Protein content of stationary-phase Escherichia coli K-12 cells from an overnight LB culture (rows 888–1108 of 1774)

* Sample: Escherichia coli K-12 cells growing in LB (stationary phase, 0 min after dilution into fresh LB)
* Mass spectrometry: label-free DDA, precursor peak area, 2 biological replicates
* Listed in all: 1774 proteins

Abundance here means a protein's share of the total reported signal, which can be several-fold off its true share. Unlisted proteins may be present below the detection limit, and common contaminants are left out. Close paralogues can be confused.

{"rank": 888, "gene": "lptA", "protein": "Lipopolysaccharide export system protein LptA", "amount (ppm)": 57}
{"rank": 889, "gene": "pflA", "protein": "Pyruvate formate-lyase 1-activating enzyme", "amount (ppm)": 57}
{"rank": 890, "gene": "rbsK", "protein": "Ribokinase", "amount (ppm)": 57}
{"rank": 891, "gene": "znuA", "protein": "High-affinity zinc uptake system protein ZnuA", "amount (ppm)": 57}
{"rank": 892, "gene": "arcB", "protein": "Aerobic respiration control sensor protein ArcB", "amount (ppm)": 57}
{"rank": 893, "gene": "ydcJ", "protein": "2-oxoadipate dioxygenase/decarboxylase", "amount (ppm)": 57}
{"rank": 894, "gene": "fliF", "protein": "Flagellar M-ring protein", "amount (ppm)": 56}
{"rank": 895, "gene": "trhP", "protein": "tRNA hydroxylation protein P", "amount (ppm)": 56}
{"rank": 896, "gene": "ycbX", "protein": "Uncharacterized protein YcbX", "amount (ppm)": 56}
{"rank": 897, "gene": "yaaA", "protein": "DNA-binding and peroxide stress resistance protein YaaA", "amount (ppm)": 56}
{"rank": 898, "gene": "corC", "protein": "Magnesium and cobalt efflux protein CorC", "amount (ppm)": 56}
{"rank": 899, "gene": "ysgA", "protein": "Putative carboxymethylenebutenolidase", "amount (ppm)": 56}
{"rank": 900, "gene": "yciF", "protein": "Protein YciF", "amount (ppm)": 55}
{"rank": 901, "gene": "yqjC", "protein": "Protein YqjC", "amount (ppm)": 55}
{"rank": 902, "gene": "fumB", "protein": "Fumarate hydratase class I, anaerobic", "amount (ppm)": 55}
{"rank": 903, "gene": "ubiE", "protein": "Ubiquinone/menaquinone biosynthesis C-methyltransferase UbiE", "amount (ppm)": 55}
{"rank": 904, "gene": "gsiB", "protein": "Glutathione-binding protein GsiB", "amount (ppm)": 55}
{"rank": 905, "gene": "ypfJ", "protein": "Uncharacterized protein YpfJ", "amount (ppm)": 55}
{"rank": 906, "gene": "wzzE", "protein": "ECA polysaccharide chain length modulation protein", "amount (ppm)": 54}
{"rank": 907, "gene": "folA", "protein": "Dihydrofolate reductase", "amount (ppm)": 54}
{"rank": 908, "gene": "ygiC", "protein": "Putative acid--amine ligase YgiC", "amount (ppm)": 54}
{"rank": 909, "gene": "yhhX", "protein": "Uncharacterized oxidoreductase YhhX", "amount (ppm)": 54}
{"rank": 910, "gene": "gmk", "protein": "Guanylate kinase", "amount (ppm)": 53}
{"rank": 911, "gene": "yccX", "protein": "Acylphosphatase", "amount (ppm)": 53}
{"rank": 912, "gene": "tesA", "protein": "Thioesterase 1/protease 1/lysophospholipase L1", "amount (ppm)": 53}
{"rank": 913, "gene": "lldD", "protein": "L-lactate dehydrogenase", "amount (ppm)": 53}
{"rank": 914, "gene": "djlA", "protein": "Co-chaperone protein DjlA", "amount (ppm)": 52}
{"rank": 915, "gene": "ytfJ", "protein": "Uncharacterized protein YtfJ", "amount (ppm)": 52}
{"rank": 916, "gene": "fdoG", "protein": "Formate dehydrogenase-O major subunit", "amount (ppm)": 52}
{"rank": 917, "gene": "ansA", "protein": "L-asparaginase 1", "amount (ppm)": 52}
{"rank": 918, "gene": "rcnB", "protein": "Nickel/cobalt homeostasis protein RcnB", "amount (ppm)": 51}
{"rank": 919, "gene": "exbB", "protein": "Biopolymer transport protein ExbB", "amount (ppm)": 51}
{"rank": 920, "gene": "bioD2", "protein": "ATP-dependent dethiobiotin synthetase BioD 2", "amount (ppm)": 51}
{"rank": 921, "gene": "nrdB", "protein": "Ribonucleoside-diphosphate reductase 1 subunit beta", "amount (ppm)": 51}
{"rank": 922, "gene": "garD", "protein": "Galactarate dehydratase (L-threo-forming)", "amount (ppm)": 51}
{"rank": 923, "gene": "argR", "protein": "Arginine repressor", "amount (ppm)": 51}
{"rank": 924, "gene": "yfcD", "protein": "Uncharacterized Nudix hydrolase YfcD", "amount (ppm)": 51}
{"rank": 925, "gene": "alsB", "protein": "D-allose-binding periplasmic protein", "amount (ppm)": 51}
{"rank": 926, "gene": "yebE", "protein": "Inner membrane protein YebE", "amount (ppm)": 51}
{"rank": 927, "gene": "fadE", "protein": "Acyl-coenzyme A dehydrogenase", "amount (ppm)": 51}
{"rank": 928, "gene": "psd", "protein": "Phosphatidylserine decarboxylase proenzyme", "amount (ppm)": 50}
{"rank": 929, "gene": "bamE", "protein": "Outer membrane protein assembly factor BamE", "amount (ppm)": 50}
{"rank": 930, "gene": "frmA", "protein": "S-(hydroxymethyl)glutathione dehydrogenase", "amount (ppm)": 50}
{"rank": 931, "gene": "fruA", "protein": "PTS system fructose-specific EIIB'BC component", "amount (ppm)": 49}
{"rank": 932, "gene": "folD", "protein": "Bifunctional protein FolD", "amount (ppm)": 49}
{"rank": 933, "gene": "mpl", "protein": "UDP-N-acetylmuramate--L-alanyl-gamma-D-glutamyl-meso-2,6-diaminoheptandioate ligase", "amount (ppm)": 49}
{"rank": 934, "gene": "rpe", "protein": "Ribulose-phosphate 3-epimerase", "amount (ppm)": 49}
{"rank": 935, "gene": "ytfB", "protein": "Cell division protein YtfB", "amount (ppm)": 49}
{"rank": 936, "gene": "minC", "protein": "Septum site-determining protein MinC", "amount (ppm)": 49}
{"rank": 937, "gene": "mutS", "protein": "DNA mismatch repair protein MutS", "amount (ppm)": 49}
{"rank": 938, "gene": "yfgM", "protein": "Ancillary SecYEG translocon subunit", "amount (ppm)": 49}
{"rank": 939, "gene": "ykgF", "protein": "Uncharacterized electron transport protein YkgF", "amount (ppm)": 48}
{"rank": 940, "gene": "hrpA", "protein": "ATP-dependent RNA helicase HrpA", "amount (ppm)": 48}
{"rank": 941, "gene": "truB", "protein": "tRNA pseudouridine synthase B", "amount (ppm)": 48}
{"rank": 942, "gene": "def", "protein": "Peptide deformylase", "amount (ppm)": 48}
{"rank": 943, "gene": "fabZ", "protein": "3-hydroxyacyl-[acyl-carrier-protein] dehydratase FabZ", "amount (ppm)": 47}
{"rank": 944, "gene": "rcsD", "protein": "Phosphotransferase RcsD", "amount (ppm)": 47}
{"rank": 945, "gene": "mak", "protein": "Fructokinase", "amount (ppm)": 47}
{"rank": 946, "gene": "hisD", "protein": "Histidinol dehydrogenase", "amount (ppm)": 47}
{"rank": 947, "gene": "bfr", "protein": "Bacterioferritin", "amount (ppm)": 47}
{"rank": 948, "gene": "sufD", "protein": "Iron-sulfur cluster assembly protein SufD", "amount (ppm)": 47}
{"rank": 949, "gene": "moaC", "protein": "Cyclic pyranopterin monophosphate synthase", "amount (ppm)": 47}
{"rank": 950, "gene": "rimM", "protein": "Ribosome maturation factor RimM", "amount (ppm)": 47}
{"rank": 951, "gene": "cydD", "protein": "Glutathione/L-cysteine transport system ATP-binding/permease protein CydD", "amount (ppm)": 46}
{"rank": 952, "gene": "alaC", "protein": "Glutamate-pyruvate aminotransferase AlaC", "amount (ppm)": 46}
{"rank": 953, "gene": "narI", "protein": "Respiratory nitrate reductase 1 gamma chain", "amount (ppm)": 46}
{"rank": 954, "gene": "ycdX", "protein": "Probable phosphatase YcdX", "amount (ppm)": 46}
{"rank": 955, "gene": "tyrR", "protein": "HTH-type transcriptional regulatory protein TyrR", "amount (ppm)": 46}
{"rank": 956, "gene": "ligA", "protein": "DNA ligase", "amount (ppm)": 46}
{"rank": 957, "gene": "gltB", "protein": "Glutamate synthase [NADPH] large chain", "amount (ppm)": 46}
{"rank": 958, "gene": "metJ", "protein": "Met repressor", "amount (ppm)": 46}
{"rank": 959, "gene": "frsA", "protein": "Esterase FrsA", "amount (ppm)": 46}
{"rank": 960, "gene": "ispH", "protein": "4-hydroxy-3-methylbut-2-enyl diphosphate reductase", "amount (ppm)": 46}
{"rank": 961, "gene": "rlmB", "protein": "23S rRNA (guanosine-2'-O-)-methyltransferase RlmB", "amount (ppm)": 46}
{"rank": 962, "gene": "melA", "protein": "Alpha-galactosidase", "amount (ppm)": 46}
{"rank": 963, "gene": "metH", "protein": "Methionine synthase", "amount (ppm)": 46}
{"rank": 964, "gene": "pdxJ", "protein": "Pyridoxine 5'-phosphate synthase", "amount (ppm)": 46}
{"rank": 965, "gene": "eptC", "protein": "Phosphoethanolamine transferase EptC", "amount (ppm)": 45}
{"rank": 966, "gene": "ybaB", "protein": "Nucleoid-associated protein YbaB", "amount (ppm)": 45}
{"rank": 967, "gene": "qmcA", "protein": "Protein QmcA", "amount (ppm)": 45}
{"rank": 968, "gene": "glgP", "protein": "Glycogen phosphorylase", "amount (ppm)": 45}
{"rank": 969, "gene": "yecA", "protein": "Uncharacterized protein YecA", "amount (ppm)": 45}
{"rank": 970, "gene": "coaBC", "protein": "Coenzyme A biosynthesis bifunctional protein CoaBC", "amount (ppm)": 44}
{"rank": 971, "gene": "pdxH", "protein": "Pyridoxine/pyridoxamine 5'-phosphate oxidase", "amount (ppm)": 44}
{"rank": 972, "gene": "mipA", "protein": "MltA-interacting protein", "amount (ppm)": 44}
{"rank": 973, "gene": "ubiG", "protein": "Ubiquinone biosynthesis O-methyltransferase", "amount (ppm)": 44}
{"rank": 974, "gene": "rpoZ", "protein": "DNA-directed RNA polymerase subunit omega", "amount (ppm)": 44}
{"rank": 975, "gene": "rihA", "protein": "Pyrimidine-specific ribonucleoside hydrolase RihA", "amount (ppm)": 44}
{"rank": 976, "gene": "ubiF", "protein": "3-demethoxyubiquinol 3-hydroxylase", "amount (ppm)": 44}
{"rank": 977, "gene": "fkpB", "protein": "FKBP-type 16 kDa peptidyl-prolyl cis-trans isomerase", "amount (ppm)": 43}
{"rank": 978, "gene": "dctA", "protein": "Aerobic C4-dicarboxylate transport protein", "amount (ppm)": 43}
{"rank": 979, "gene": "yfiH", "protein": "Purine nucleoside phosphorylase YfiH", "amount (ppm)": 43}
{"rank": 980, "gene": "fepA", "protein": "Ferrienterobactin receptor", "amount (ppm)": 42}
{"rank": 981, "gene": "yfcG", "protein": "Disulfide-bond oxidoreductase YfcG", "amount (ppm)": 42}
{"rank": 982, "gene": "proXp-y", "protein": "Multifunctional Ser/Thr-tRNA deacylase ProXp-y", "amount (ppm)": 42}
{"rank": 983, "gene": "tyrB", "protein": "Aromatic-amino-acid aminotransferase", "amount (ppm)": 42}
{"rank": 984, "gene": "dmsB", "protein": "Anaerobic dimethyl sulfoxide reductase chain B", "amount (ppm)": 42}
{"rank": 985, "gene": "cspA", "protein": "Cold shock protein CspA", "amount (ppm)": 42}
{"rank": 986, "gene": "mlaF", "protein": "Intermembrane phospholipid transport system ATP-binding protein MlaF", "amount (ppm)": 42}
{"rank": 987, "gene": "cpdA", "protein": "3',5'-cyclic adenosine monophosphate phosphodiesterase CpdA", "amount (ppm)": 42}
{"rank": 988, "gene": "secY", "protein": "Protein translocase subunit SecY", "amount (ppm)": 42}
{"rank": 989, "gene": "uxuB", "protein": "D-mannonate oxidoreductase", "amount (ppm)": 42}
{"rank": 990, "gene": "aroH", "protein": "Phospho-2-dehydro-3-deoxyheptonate aldolase, Trp-sensitive", "amount (ppm)": 42}
{"rank": 991, "gene": "yidQ", "protein": "Uncharacterized protein YidQ", "amount (ppm)": 42}
{"rank": 992, "gene": "nfsA", "protein": "Oxygen-insensitive NADPH nitroreductase", "amount (ppm)": 42}
{"rank": 993, "gene": "mnmG", "protein": "tRNA uridine 5-carboxymethylaminomethyl modification enzyme MnmG", "amount (ppm)": 41}
{"rank": 994, "gene": "hyaA", "protein": "Hydrogenase-1 small chain", "amount (ppm)": 41}
{"rank": 995, "gene": "rfaH", "protein": "Transcription antitermination protein RfaH", "amount (ppm)": 41}
{"rank": 996, "gene": "gpmB", "protein": "Probable phosphoglycerate mutase GpmB", "amount (ppm)": 41}
{"rank": 997, "gene": "dapB", "protein": "4-hydroxy-tetrahydrodipicolinate reductase", "amount (ppm)": 41}
{"rank": 998, "gene": "mprA", "protein": "Transcriptional repressor MprA", "amount (ppm)": 41}
{"rank": 999, "gene": "mtfA", "protein": "Mlc titration factor A", "amount (ppm)": 41}
{"rank": 1000, "gene": "dnaA", "protein": "Chromosomal replication initiator protein DnaA", "amount (ppm)": 41}
{"rank": 1001, "gene": "nlpD", "protein": "Murein hydrolase activator NlpD", "amount (ppm)": 40}
{"rank": 1002, "gene": "pyrF", "protein": "Orotidine 5'-phosphate decarboxylase", "amount (ppm)": 40}
{"rank": 1003, "gene": "purR", "protein": "HTH-type transcriptional repressor PurR", "amount (ppm)": 40}
{"rank": 1004, "gene": "ynfF", "protein": "Probable dimethyl sulfoxide reductase chain YnfF", "amount (ppm)": 39}
{"rank": 1005, "gene": "allR", "protein": "HTH-type transcriptional repressor AllR", "amount (ppm)": 39}
{"rank": 1006, "gene": "tsaE", "protein": "tRNA threonylcarbamoyladenosine biosynthesis protein TsaE", "amount (ppm)": 39}
{"rank": 1007, "gene": "ilvC", "protein": "Ketol-acid reductoisomerase (NADP(+))", "amount (ppm)": 39}
{"rank": 1008, "gene": "rstA", "protein": "Transcriptional regulatory protein RstA", "amount (ppm)": 39}
{"rank": 1009, "gene": "aroA", "protein": "3-phosphoshikimate 1-carboxyvinyltransferase", "amount (ppm)": 39}
{"rank": 1010, "gene": "gcd", "protein": "Quinoprotein glucose dehydrogenase", "amount (ppm)": 39}
{"rank": 1011, "gene": "sufB", "protein": "Iron-sulfur cluster assembly protein SufB", "amount (ppm)": 39}
{"rank": 1012, "gene": "ggt", "protein": "Glutathione hydrolase proenzyme", "amount (ppm)": 39}
{"rank": 1013, "gene": "flgE", "protein": "Flagellar hook protein FlgE", "amount (ppm)": 39}
{"rank": 1014, "gene": "cnoX", "protein": "Chaperedoxin", "amount (ppm)": 39}
{"rank": 1015, "gene": "hypB", "protein": "Hydrogenase maturation factor HypB", "amount (ppm)": 39}
{"rank": 1016, "gene": "ispA", "protein": "Farnesyl diphosphate synthase", "amount (ppm)": 38}
{"rank": 1017, "gene": "tsx", "protein": "Nucleoside-specific channel-forming protein Tsx", "amount (ppm)": 38}
{"rank": 1018, "gene": "yfcH", "protein": "Epimerase family protein YfcH", "amount (ppm)": 38}
{"rank": 1019, "gene": "yhfA", "protein": "Protein YhfA", "amount (ppm)": 38}
{"rank": 1020, "gene": "sohB", "protein": "Probable protease SohB", "amount (ppm)": 38}
{"rank": 1021, "gene": "dnaB", "protein": "Replicative DNA helicase DnaB", "amount (ppm)": 38}
{"rank": 1022, "gene": "cydC", "protein": "Glutathione/L-cysteine transport system ATP-binding/permease protein CydC", "amount (ppm)": 38}
{"rank": 1023, "gene": "gltD", "protein": "Glutamate synthase [NADPH] small chain", "amount (ppm)": 37}
{"rank": 1024, "gene": "creA", "protein": "Protein CreA", "amount (ppm)": 37}
{"rank": 1025, "gene": "cysJ", "protein": "Sulfite reductase [NADPH] flavoprotein alpha-component", "amount (ppm)": 37}
{"rank": 1026, "gene": "rsxC", "protein": "Ion-translocating oxidoreductase complex subunit C", "amount (ppm)": 37}
{"rank": 1027, "gene": "ymdB", "protein": "O-acetyl-ADP-ribose deacetylase", "amount (ppm)": 37}
{"rank": 1028, "gene": "nagD", "protein": "Ribonucleotide monophosphatase NagD", "amount (ppm)": 37}
{"rank": 1029, "gene": "yejK", "protein": "Nucleoid-associated protein YejK", "amount (ppm)": 37}
{"rank": 1030, "gene": "ynfG", "protein": "Probable anaerobic dimethyl sulfoxide reductase chain YnfG", "amount (ppm)": 37}
{"rank": 1031, "gene": "orn", "protein": "Oligoribonuclease", "amount (ppm)": 37}
{"rank": 1032, "gene": "cheY", "protein": "Chemotaxis protein CheY", "amount (ppm)": 36}
{"rank": 1033, "gene": "gutQ", "protein": "Arabinose 5-phosphate isomerase GutQ", "amount (ppm)": 36}
{"rank": 1034, "gene": "selB", "protein": "Selenocysteine-specific elongation factor", "amount (ppm)": 36}
{"rank": 1035, "gene": "yajD", "protein": "Putative HNH nuclease YajD", "amount (ppm)": 36}
{"rank": 1036, "gene": "cmk", "protein": "Cytidylate kinase", "amount (ppm)": 36}
{"rank": 1037, "gene": "pntB", "protein": "NAD(P) transhydrogenase subunit beta", "amount (ppm)": 36}
{"rank": 1038, "gene": "nusB", "protein": "Transcription antitermination protein NusB", "amount (ppm)": 36}
{"rank": 1039, "gene": "rimO", "protein": "Ribosomal protein uS12 methylthiotransferase RimO", "amount (ppm)": 35}
{"rank": 1040, "gene": "prlF", "protein": "Antitoxin PrlF", "amount (ppm)": 35}
{"rank": 1041, "gene": "dhaL", "protein": "PEP-dependent dihydroxyacetone kinase, ADP-binding subunit DhaL", "amount (ppm)": 35}
{"rank": 1042, "gene": "btuB", "protein": "Vitamin B12 transporter BtuB", "amount (ppm)": 35}
{"rank": 1043, "gene": "thyA", "protein": "Thymidylate synthase", "amount (ppm)": 35}
{"rank": 1044, "gene": "thiL", "protein": "Thiamine-monophosphate kinase", "amount (ppm)": 35}
{"rank": 1045, "gene": "nemA", "protein": "N-ethylmaleimide reductase", "amount (ppm)": 34}
{"rank": 1046, "gene": "hcxB", "protein": "Hydroxycarboxylate dehydrogenase B", "amount (ppm)": 34}
{"rank": 1047, "gene": "qorB", "protein": "Quinone oxidoreductase 2", "amount (ppm)": 34}
{"rank": 1048, "gene": "kdsB", "protein": "3-deoxy-manno-octulosonate cytidylyltransferase", "amount (ppm)": 34}
{"rank": 1049, "gene": "truD", "protein": "tRNA pseudouridine synthase D", "amount (ppm)": 34}
{"rank": 1050, "gene": "fis", "protein": "DNA-binding protein Fis", "amount (ppm)": 34}
{"rank": 1051, "gene": "cycA", "protein": "D-serine/D-alanine/glycine transporter", "amount (ppm)": 34}
{"rank": 1052, "gene": "rsmB", "protein": "Ribosomal RNA small subunit methyltransferase B", "amount (ppm)": 34}
{"rank": 1053, "gene": "ynfB", "protein": "UPF0482 protein YnfB", "amount (ppm)": 34}
{"rank": 1054, "gene": "astB", "protein": "N-succinylarginine dihydrolase", "amount (ppm)": 34}
{"rank": 1055, "gene": "trmA", "protein": "tRNA/tmRNA (uracil-C(5))-methyltransferase", "amount (ppm)": 34}
{"rank": 1056, "gene": "entC", "protein": "Isochorismate synthase EntC", "amount (ppm)": 34}
{"rank": 1057, "gene": "yicH", "protein": "AsmA family protein YicH", "amount (ppm)": 34}
{"rank": 1058, "gene": "rseP", "protein": "Regulator of sigma-E protease RseP", "amount (ppm)": 33}
{"rank": 1059, "gene": "secG", "protein": "Protein-export membrane protein SecG", "amount (ppm)": 33}
{"rank": 1060, "gene": "msbA", "protein": "ATP-dependent lipid A-core flippase", "amount (ppm)": 33}
{"rank": 1061, "gene": "mltD", "protein": "Membrane-bound lytic murein transglycosylase D", "amount (ppm)": 33}
{"rank": 1062, "gene": "yqjH", "protein": "NADPH-dependent ferric-chelate reductase", "amount (ppm)": 33}
{"rank": 1063, "gene": "sufC", "protein": "Probable ATP-dependent transporter SufC", "amount (ppm)": 33}
{"rank": 1064, "gene": "rlmL", "protein": "Ribosomal RNA large subunit methyltransferase K/L", "amount (ppm)": 33}
{"rank": 1065, "gene": "ykgG", "protein": "Uncharacterized protein YkgG", "amount (ppm)": 33}
{"rank": 1066, "gene": "rapZ", "protein": "RNase adapter protein RapZ", "amount (ppm)": 33}
{"rank": 1067, "gene": "hisA", "protein": "1-(5-phosphoribosyl)-5-[(5-phosphoribosylamino)methylideneamino] imidazole-4-carboxamide isomerase", "amount (ppm)": 33}
{"rank": 1068, "gene": "sbp", "protein": "Sulfate-binding protein", "amount (ppm)": 33}
{"rank": 1069, "gene": "tabA", "protein": "Toxin-antitoxin biofilm protein TabA", "amount (ppm)": 33}
{"rank": 1070, "gene": "yodC", "protein": "Uncharacterized protein YodC", "amount (ppm)": 33}
{"rank": 1071, "gene": "lolD", "protein": "Lipoprotein-releasing system ATP-binding protein LolD", "amount (ppm)": 32}
{"rank": 1072, "gene": "rsd", "protein": "Regulator of sigma D", "amount (ppm)": 32}
{"rank": 1073, "gene": "panD", "protein": "Aspartate 1-decarboxylase", "amount (ppm)": 32}
{"rank": 1074, "gene": "fadR", "protein": "Fatty acid metabolism regulator protein", "amount (ppm)": 32}
{"rank": 1075, "gene": "grxA", "protein": "Glutaredoxin 1", "amount (ppm)": 32}
{"rank": 1076, "gene": "mrcB", "protein": "Penicillin-binding protein 1B", "amount (ppm)": 32}
{"rank": 1077, "gene": "glnD", "protein": "Bifunctional uridylyltransferase/uridylyl-removing enzyme", "amount (ppm)": 32}
{"rank": 1078, "gene": "mnmE", "protein": "tRNA modification GTPase MnmE", "amount (ppm)": 32}
{"rank": 1079, "gene": "ndh", "protein": "Type II NADH:quinone oxidoreductase", "amount (ppm)": 32}
{"rank": 1080, "gene": "ptrA", "protein": "Protease 3", "amount (ppm)": 32}
{"rank": 1081, "gene": "galT", "protein": "Galactose-1-phosphate uridylyltransferase", "amount (ppm)": 32}
{"rank": 1082, "gene": "hemG", "protein": "Protoporphyrinogen IX dehydrogenase [quinone]", "amount (ppm)": 32}
{"rank": 1083, "gene": "rbsA", "protein": "Ribose import ATP-binding protein RbsA", "amount (ppm)": 32}
{"rank": 1084, "gene": "dhaM", "protein": "PEP-dependent dihydroxyacetone kinase, phosphoryl donor subunit DhaM", "amount (ppm)": 31}
{"rank": 1085, "gene": "mlaA", "protein": "Intermembrane phospholipid transport system lipoprotein MlaA", "amount (ppm)": 31}
{"rank": 1086, "gene": "roxA", "protein": "Ribosomal protein uL16 3-hydroxylase", "amount (ppm)": 31}
{"rank": 1087, "gene": "yadG", "protein": "Uncharacterized ABC transporter ATP-binding protein YadG", "amount (ppm)": 31}
{"rank": 1088, "gene": "aroC", "protein": "Chorismate synthase", "amount (ppm)": 31}
{"rank": 1089, "gene": "tus", "protein": "DNA replication terminus site-binding protein", "amount (ppm)": 31}
{"rank": 1090, "gene": "yeaH", "protein": "UPF0229 protein YeaH", "amount (ppm)": 31}
{"rank": 1091, "gene": "glgB", "protein": "1,4-alpha-glucan branching enzyme GlgB", "amount (ppm)": 31}
{"rank": 1092, "gene": "nagZ", "protein": "Beta-hexosaminidase", "amount (ppm)": 31}
{"rank": 1093, "gene": "rbsD", "protein": "D-ribose pyranase", "amount (ppm)": 31}
{"rank": 1094, "gene": "ispE", "protein": "4-diphosphocytidyl-2-C-methyl-D-erythritol kinase", "amount (ppm)": 31}
{"rank": 1095, "gene": "lptC", "protein": "Lipopolysaccharide export system protein LptC", "amount (ppm)": 31}
{"rank": 1096, "gene": "yheS", "protein": "Probable ATP-binding protein YheS", "amount (ppm)": 31}
{"rank": 1097, "gene": "aer", "protein": "Aerotaxis receptor", "amount (ppm)": 30}
{"rank": 1098, "gene": "ygeY", "protein": "Uncharacterized protein YgeY", "amount (ppm)": 30}
{"rank": 1099, "gene": "secF", "protein": "Protein translocase subunit SecF", "amount (ppm)": 30}
{"rank": 1100, "gene": "ytfP", "protein": "Gamma-glutamylcyclotransferase family protein YtfP", "amount (ppm)": 30}
{"rank": 1101, "gene": "malQ", "protein": "4-alpha-glucanotransferase", "amount (ppm)": 30}
{"rank": 1102, "gene": "appA", "protein": "Phytase AppA", "amount (ppm)": 30}
{"rank": 1103, "gene": "murG", "protein": "UDP-N-acetylglucosamine--N-acetylmuramyl-(pentapeptide) pyrophosphoryl-undecaprenol N-acetylglucosamine transferase", "amount (ppm)": 30}
{"rank": 1104, "gene": "alaA", "protein": "Glutamate-pyruvate aminotransferase AlaA", "amount (ppm)": 30}
{"rank": 1105, "gene": "ftsE", "protein": "Cell division ATP-binding protein FtsE", "amount (ppm)": 30}
{"rank": 1106, "gene": "cadA", "protein": "Inducible lysine decarboxylase", "amount (ppm)": 30}
{"rank": 1107, "gene": "cysH", "protein": "Phosphoadenosine 5'-phosphosulfate reductase", "amount (ppm)": 30}
{"rank": 1108, "gene": "flgI", "protein": "Flagellar P-ring protein", "amount (ppm)": 29}